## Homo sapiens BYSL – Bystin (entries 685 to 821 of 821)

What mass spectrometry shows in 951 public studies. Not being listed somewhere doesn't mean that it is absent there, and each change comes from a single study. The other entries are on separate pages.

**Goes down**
  day 60 vs day 5 of maturation, wild type — human iPSC-derived cardiomyocytes — 4.2x (n=3)
  iPSC-derived endothelial cells (day 21) vs undifferentiated iPSCs — human iPSC-derived endothelial cells vs human induced pluripotent stem cells — 2.9x (n=3)
  day 17 of differentiation vs day 0 — human induced pluripotent stem cells differentiated into keratinocytes in culture — 3.8x (n=5)
  day 7 of neuronal differentiation vs undifferentiated iPSCs — human KOLF2.1J iPSCs differentiated into neurons in culture — 2.9x (n=5)
  day 10 of neuronal differentiation vs undifferentiated iPSCs — human KOLF2.1J iPSCs differentiated into neurons in culture — 4.4x (n=5)
  day 14 of neuronal differentiation vs undifferentiated iPSCs — human KOLF2.1J iPSCs differentiated into neurons in culture — 4.7x (n=5)
  day 21 of neuronal differentiation vs undifferentiated iPSCs — human KOLF2.1J iPSCs differentiated into neurons in culture — 5.5x (n=5)
  day 28 of neuronal differentiation vs undifferentiated iPSCs — human KOLF2.1J iPSCs differentiated into neurons in culture — 4.3x (n=5)
  day 11 of differentiation vs day 0 iPSCs — human Ff-I01 iPSCs differentiated into hepatocyte-like cells in 2D culture — 1.4x (n=3)
  day 13 of differentiation vs day 0 iPSCs — human Ff-I01 iPSCs differentiated into hepatocyte-like cells in 2D culture — 1.9x (n=3)
  day 17 of differentiation vs day 0 iPSCs — human Ff-I01 iPSCs differentiated into hepatocyte-like cells in 2D culture — 2.8x (n=2)
  day 21 of differentiation vs day 0 iPSCs — human Ff-I01 iPSCs differentiated into hepatocyte-like cells in 2D culture — 2.9x (n=3)
  basal-out suspension culture vs Matrigel culture, both in differentiation medium for 6 days — human jejunal enteroids derived from adult stem cells — 1.8x (n=4)
  apical-out suspension culture vs Matrigel culture, both in differentiation medium for 6 days — human jejunal enteroids derived from adult stem cells — 16x (n=4)
  PMA vs untreated, in SNORD127-inactivated cells — human K562 cells with SNORD127 gene inactivated — 1.8x (n=3)
  PMA vs untreated, in SNORD98-inactivated cells — human K562 cells with SNORD98 gene inactivated — 2.1x (n=4)
  PMA vs untreated, in SNORD91A-inactivated cells — human K562 cells with SNORD91A gene inactivated — 2.5x (n=4)
  heat shock (0 h recovery) vs mock shock — NP-40-soluble proteins of human K562 cells — 1.5x (n=3)
  heat shock (1 h recovery) vs mock shock — NP-40-soluble proteins of human K562 cells — 1.4x (n=3)
  heat shock (2 h recovery) vs mock shock — NP-40-soluble proteins of human K562 cells — 1.5x (n=3)
  heat shock (3 h recovery) vs mock shock — NP-40-soluble proteins of human K562 cells — 1.5x (n=3)
  MYLIP knockdown vs non-targeting control — lysosomes isolated by Lyso-IP from human K562 CRISPRi cells (total lysosomal extract) — 1.3x (n=3)
  ATP6V1E1 knockdown vs non-targeting control — lysosomes isolated by Lyso-IP from human K562 CRISPRi cells (total lysosomal extract) — 1.4x (n=3)
  hepatocellular carcinoma vs intrahepatic cholangiocarcinoma on normal liver — fresh-frozen tumour tissue from patients with liver or bile duct cancers — 3.2x (n=6)
  10 nM R1881 vs ethanol vehicle — human LNCaP cells grown in charcoal-stripped serum medium — 2.1x (n=3)
  day 15 of differentiation vs day 0, wild type — human LUHMES cells differentiated towards neurons in culture — 4x (n=3)
  STARD7 shRNA knockdown vs control shRNA — human MCF7 breast cancer cells — 1.6x (n=3)
  long-term estrogen deprivation vs parental regular medium — human MCF7 breast cancer cells — 1.6x (n=3)
  palbociclib (7 days) vs DMSO, in serum-containing medium — human MDA-MB-231 breast cancer cells — 2.7x (n=2)
  palbociclib (7 days) vs DMSO, serum-free medium for the last 24 h — human MDA-MB-231 breast cancer cells — 1.9x (n=3)
  actinomycin D (18 h) vs untreated — human MDA-MB-231 breast cancer cells — 2.8x (n=5)
  BMH-21 (18 h) vs untreated — human MDA-MB-231 breast cancer cells — 1.9x (n=5)
  radioresistant vs parental (radiosensitive) — human MDA-MB-231 triple-negative breast cancer cells — 1.5x (n=3)
  IGF1 supplementation vs none, day 9 of differentiation — primary human myotubes differentiated in culture from skeletal muscle myoblasts in serum-free medium — 1.7x (n=4)
  day 10 vs day 1 of differentiation, with IGF1 — primary human myotubes differentiated in culture from skeletal muscle myoblasts in serum-free medium — 1.9x (n=4)
  day 21 neural stem cells vs day 0 iPSCs — 3D neural stem cell spheroids derived from human SBAD2 iPSCs by neural induction vs human SBAD2 induced pluripotent stem cells — 1.6x (n=5)
  RMC-7977 (168 h) vs DMSO — human PANC-1 pancreatic cancer cells — 1.6x (n=3)
  5 uM brequinar (24 h) vs DMSO — human PaTu-8902 pancreatic cancer cells — 2x (n=3)
  500 nM brequinar (7 days) vs DMSO — human PaTu-8902 pancreatic cancer cells — 2.5x (n=3)
  5 uM brequinar (7 days) vs DMSO — human PaTu-8902 pancreatic cancer cells — 2.9x (n=3)
  5 uM brequinar (24 h) vs DMSO — human PaTu-8988T pancreatic cancer cells — 2.9x (n=3)
  doxycycline-induced EWSR1-FLI1 knockdown vs untreated — human RD-ES Ewing sarcoma cells with doxycycline-inducible EWSR1-FLI1 shRNA — 1.7x (n=3)
  day 3 vs day 0 of neuronal induction, 2D culture — human ReNcell neural stem cells differentiated into neurons — 1.9x (n=2)
  day 8 vs day 0 of neuronal induction, 2D culture — human ReNcell neural stem cells differentiated into neurons — 2.6x (n=2)
  day 18 vs day 0 of neuronal induction, 2D culture — human ReNcell neural stem cells differentiated into neurons — 2.3x (n=2)
  day 3 vs day 0 of neuronal induction, 3D culture — human ReNcell neural stem cells differentiated into neurons — 2.1x (n=2); this study has 2 more such comparisons
  palbociclib 6 days vs 2 days — human RPE1 cells arrested in G1 with palbociclib — 1.5x (n=3)
  6 h recovery vs no recovery after 1.75 mM formaldehyde, wild type — DNA-cross-linked proteins purified (PxP) from human RPE1 cells — 3.3x (n=3)
  CTCF degradation by IAA (48 h) vs untreated — human SEM B-cell acute lymphoblastic leukemia cells carrying an auxin-inducible degron on CTCF — 1.4x (n=3)
  differentiated vs undifferentiated, wild type — human SH-SY5Y neuroblastoma cells — 1.7x (n=3)
  differentiation for 10 days vs undifferentiated, wild type — human SH-SY5Y neuroblastoma cells — 1.7x (n=3)
  FB23-2 (8 µM, 24 h) vs DMSO — patient-derived SU-DIPGXIII diffuse midline glioma cells — quantified only in DMSO control (n=3)
  oxaliplatin vs untreated, both with scramble siRNA — human SW620 colorectal cancer cells — quantified only in siScramble (n=3)
  oxaliplatin vs untreated, both with OGT knockdown — human SW620 colorectal cancer cells — quantified only in siOGT (n=3)
  Semliki Forest virus infection vs mock — human THP-1 cells — 1.8x (n=4)
  MVA infection (12 h) vs mock-infected (12 h) — PMA-differentiated human THP-1 macrophages — 1.5x (n=2)
  MVA infection with cytosine arabinoside (12 h) vs mock-infected (12 h) — PMA-differentiated human THP-1 macrophages — 1.4x (n=2)
  PMA-differentiated M0 macrophages vs undifferentiated THP-1 monocytes — PMA-differentiated human THP-1 macrophages vs human THP-1 cells — 4.1x (n=3)
  DON vs untreated — human U1 promonocytic cells latently infected with HIV-1 — 1.8x (n=3)
  DON plus prostratin vs untreated — human U1 promonocytic cells latently infected with HIV-1 — 1.7x (n=3)
  TNF plus Smac mimetic plus IDN-6556 (7 h) vs untreated — culture supernatant of human U937 cells — 1.9x (n=4)
  DON vs untreated — human U937 promonocytic cells — 2.1x (n=3)
  DON plus prostratin vs untreated — human U937 promonocytic cells — 2.1x (n=3)
  aging vs control — human WI-38 fibroblast cells — 2.3x

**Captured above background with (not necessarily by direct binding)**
  HA-SARS-CoV ORF9b pull-down vs control pull-down — anti-HA pull-downs from human A549 cells expressing HA-tagged viral proteins — 3x (n=4)
  RPS3 pull-down vs control pull-down — pull-downs from cultured human cells — quantified only in RPS3 (n=3)
  RPS3 pull-down vs control pull-down, both with PR20 treatment — pull-downs from cultured human cells — quantified only in RPS3 + PR20 (n=3)
  GFP-ELOF1 pull-down vs GFP alone, untreated — GFP pull-downs from chromatin-enriched fractions of human cells — quantified only in ELOF1 (n=4)
  GFP-ELOF1 pull-down vs GFP alone, after UV — GFP pull-downs from chromatin-enriched fractions of human cells — quantified only in ELOF1 UV (n=4)
  mutant GFP-ELOF1 pull-down vs GFP alone, untreated — GFP pull-downs from chromatin-enriched fractions of human cells — quantified only in ELOF1 mutant (n=4)
  mutant GFP-ELOF1 pull-down vs GFP alone, after UV — GFP pull-downs from chromatin-enriched fractions of human cells — quantified only in ELOF1 mutant UV (n=4)
  AMANZI G RNA pull-down vs sense control RNA pull-down — RNA pull-downs from nuclear extract of human cultured cells — quantified only in AMANZI G (n=3)
  RNase H digestion of 18S rRNA vs no RNase H — UV-crosslinked human HCT116 cells, RNA-crosslinked proteins released by targeted RNase H digestion — 6.9x (n=4)
  RNase H digestion of full-length 45S rRNA vs no RNase H — UV-crosslinked human HCT116 cells, RNA-crosslinked proteins released by targeted RNase H digestion — 3.8x (n=4)
  UTP4-GFP pull-down vs control — anti-GFP pull-downs from human HCT116 cells — 7.7x (n=3)
  RPS3A-GFP pull-down vs untagged control — anti-GFP pull-downs from human HCT116 cells — 7.8x (n=3)
  TSR1-GFP pull-down vs untagged control — anti-GFP pull-downs from human HCT116 cells — 4.5x (n=3)
  PES1-GFP pull-down vs untagged control — anti-GFP pull-downs from human HCT116 cells — 6.2x (n=5)
  RPN11-tag pull-down vs untagged wild-type control, both crosslinked — streptavidin pull-downs from human HCT116 cells — 2.7x (n=2)
  PTBP1 decoy oligonucleotide pull-down vs scrambled oligonucleotide pull-down — biotinylated RNA oligonucleotide pull-downs from nuclear extract of human HEK293 cells — 3.5x (n=3)
  One-STrEP-LGP2 pull-down vs One-STrEP-Cherry pull-down — Strep-tag pull-downs from human HEK293 cells — quantified only in LGP2 bait (n=3)
  MafB-transfected anti-MafB pull-down vs control pull-down — anti-MafB immunoprecipitates from human HEK-293 cells — quantified only in MafB (n=3)
  wild-type FUBI-eS30-StHA pull-down vs HASt-GFP pull-down — StrepTactin pull-downs from human HEK293 Flp-In T-REx cells — quantified only in FUBI-eS30 WT (n=3)
  G73,74A FUBI-eS30-StHA pull-down vs HASt-GFP pull-down — StrepTactin pull-downs from human HEK293 Flp-In T-REx cells — quantified only in G73,74A mutant (n=3)
  G74V FUBI-eS30-StHA pull-down vs HASt-GFP pull-down — StrepTactin pull-downs from human HEK293 Flp-In T-REx cells — quantified only in G74V mutant (n=3)
  TurboID-UPF3B wild type vs TurboID control — proximity-labelled proteins in human Flp-In T-REx 293 UPF3B knockout cells — quantified only in UPF3B wild type (n=3)
  KAT6A wild-type pull-down vs GFP alone — anti-FLAG pull-downs from human HEK293 cells stably expressing FLAG-HA-tagged proteins — quantified only in KAT6A wild-type (n=2)
  KAT6A WH1 KQ-AA mutant pull-down vs GFP alone — anti-FLAG pull-downs from human HEK293 cells stably expressing FLAG-HA-tagged proteins — quantified only in KAT6A WH1 mutant (n=3)
  AMP-Rlig1 pull-down vs bead control, unstressed cells — pull-downs with recombinant AMP-Rlig1 from lysates of human HEK293 Rlig1-knockout cells vs pull-downs with beads alone from lysates of human HEK293 Rlig1-knockout cells — 6x (n=3)
  AMP-Rlig1 pull-down vs bead control, menadione-treated cells — pull-downs with recombinant AMP-Rlig1 from lysates of human HEK293 Rlig1-knockout cells vs pull-downs with beads alone from lysates of human HEK293 Rlig1-knockout cells — 52x (n=3)
  anti-CCT3 IP vs mock IgG IP, cytoplasmic fraction — pull-downs from the cytoplasmic fraction of DSP-crosslinked human HEK293-F cells — quantified only in cytoplasm CCT3 (n=4)
  wild-type eGFP-FUS co-IP vs FLAG-eGFP control co-IP — anti-GFP co-IPs from human HEK293T cells expressing eGFP-tagged proteins — quantified only in WT FUS (n=3)
  P525L eGFP-FUS co-IP vs FLAG-eGFP control co-IP — anti-GFP co-IPs from human HEK293T cells expressing eGFP-tagged proteins — quantified only in P525L FUS (n=3)
  CEP70 CC1-2 fragment pull-down vs RAF1 control pull-down — anti-FLAG pull-downs from human HEK293T cells transfected with N-terminal Strep-Flag-tagged constructs — 4.3x (n=6)
  RPS18-9xFLAG pull-down vs parental HEK293T pull-down — anti-FLAG pull-downs from human HEK293T cells — 200x (n=4)
  Flag-YTHDC1 pull-down vs empty vector pull-down — anti-FLAG pull-downs from human HEK293T cells — 4.5x (n=3)
  anti-ER pull-down vs rabbit IgG, both Nutlin-treated — RIME pull-downs from human MCF7 cells — quantified only in ER Nutlin (n=4)
  V5-CT45 pull-down vs V5 alone — anti-V5 pull-downs from human OVCAR5 ovarian cancer cells — quantified only in OVCAR5 V5-CT45 (n=3)
  LAMTOR1-GFP pull-down vs GFP alone, in USP32 wild-type cells — GFP-Trap pull-downs from transfected human RPE-1 cells — quantified only in USP32 WT (n=3)

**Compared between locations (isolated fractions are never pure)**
  embryonal carcinoma cells vs foreskin fibroblasts — Homo sapiens — 3x higher (n=3)
  nucleus vs cytosol, resting cells — Homo sapiens CD4+ T cells — 4x higher (n=3)
  isolated cerebral vessels vs bulk cortical tissue — cortical brain tissue of healthy adult humans — 8x higher (n=4)
  nucleus vs cytoplasm in mock-infected cells — Homo sapiens cultured cells — 4.8x higher (n=4)
  embryonic stem cells vs foreskin fibroblasts — Homo sapiens — 2.2x higher (n=3)
  FOXJ1-positive vs FOXJ1-negative epithelium — laser-microdissected epithelial cells from human fallopian tube lesions and high-grade serous carcinoma — 1.8x lower (n=25)
  fibroblasts vs iPSCs — Homo sapiens — 1.4x lower (n=3)
  foreskin fibroblasts vs H9 embryonic stem cells — Homo sapiens — 1.4x lower (n=3)
  nuclear vs cytoplasmic fraction, mock-infected — Homo sapiens foreskin fibroblasts — 9.5x higher (n=3)
  nuclear fraction vs cytoplasmic fraction — Homo sapiens HEK293F cells — 1.7x higher (n=4)
  microsomes vs cell lysate — human HEK293T cells expressing cleavable epitope-tagged REEP5 — 1.4x higher (n=3)
  microsomes vs cell lysate — human HEK293T cells expressing cleavable epitope-tagged SEC61b — 1.4x higher (n=3)
  Huh-7 Lunet hepatoma cells vs HEK293 cells — Homo sapiens — 2.1x lower (n=4)
  HUVECs vs iPSCs — Homo sapiens — 3x lower (n=3)
  30,000 g pellet vs 10,000 g pellet — extracellular vesicles from conditioned medium of human Jurkat cells — 2.6x lower (n=3)
  100,000 g pellet vs 10,000 g pellet — extracellular vesicles from conditioned medium of human Jurkat cells — 2.3x lower (n=3)
  KURAMOCHI vs OVSAHO cells — Homo sapiens — 2.1x lower (n=6)
  KURAMOCHI vs NIHOVCAR3 cells — Homo sapiens — 2.1x lower (n=6)
  KURAMOCHI vs CAOV3 cells — Homo sapiens — 2.2x lower (n=6)
  MCF-7 vs HEK293 cells — Homo sapiens — 3.8x lower (n=3)
  MoVes vs small EVs — extracellular vesicles from human MDA-MB-231 breast cancer cells — 1.8x lower (n=3)
  nucleus vs whole cell input — human neural stem cells — 1.6x higher (n=4)
  nucleus vs cytosol — human neural stem cells — 1.5x higher (n=4)
  PC3 vs 22RV1 cells, both vehicle controls in full medium — Homo sapiens — 2x higher (n=2)

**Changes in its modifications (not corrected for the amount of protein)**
  S167 phosphorylation (Q13895): cisplatin for 24 h vs untreated, V5-CT45 cells — human OVCAR5 ovarian cancer cells — 3.8x lower (n=4)
  S170 phosphorylation (Q13895): cisplatin for 24 h vs untreated, V5-CT45 cells — human OVCAR5 ovarian cancer cells — 3.2x lower (n=4)
  S414 phosphorylation (Q13895): copanlisib plus subasumstat (24 h) vs vehicle control (24 h) — human pancreatic ductal adenocarcinoma cells — 1.6x higher (n=3)
  S414 phosphorylation (Q13895): USP7 inhibitor (4 h) vs untreated — human retinal pigment epithelial cells — 2.1x higher (n=2)
  S55 phosphorylation (Q13895): USP7 inhibitor (2 h) vs untreated — human retinal pigment epithelial cells — 1.3x higher (n=3)
  S55 phosphorylation (Q13895): USP7 inhibitor (4 h) vs untreated — human retinal pigment epithelial cells — 1.7x higher (n=2)
  S98 phosphorylation (Q13895): activation for 6 h vs unstimulated — human Jurkat T cells — 1.8x higher (n=3)
  S98 phosphorylation (Q13895): cisplatin for 24 h vs untreated, V5 control cells — human OVCAR5 ovarian cancer cells — 2x lower (n=4)
  S98 phosphorylation (Q13895): cisplatin for 24 h vs untreated, V5-CT45 cells — human OVCAR5 ovarian cancer cells — 2.4x lower (n=4)
  S98 phosphorylation (Q13895): okadaic acid vs untreated — human retinal pigment epithelial cells — 1.4x lower (n=3)
  S98 phosphorylation (Q13895): LB-100 (4 µM, 12 h) vs untreated — human SW-480 colorectal adenocarcinoma cells — 1.5x lower (n=4)
  S98 phosphorylation (Q13895): MRTX1257 (24 h) vs DMSO — human SW837 colorectal cancer cells — 1.3x lower (n=4)
  S98 phosphorylation (Q13895): MRTX1257 (72 h) vs DMSO — human SW837 colorectal cancer cells — 1.4x lower (n=4)
  T164 phosphorylation (Q13895): 2 µM rosiglitazone vs solvent control — differentiated human SGBS adipocytes at day 12 — quantified only in rosiglitazone (n=4)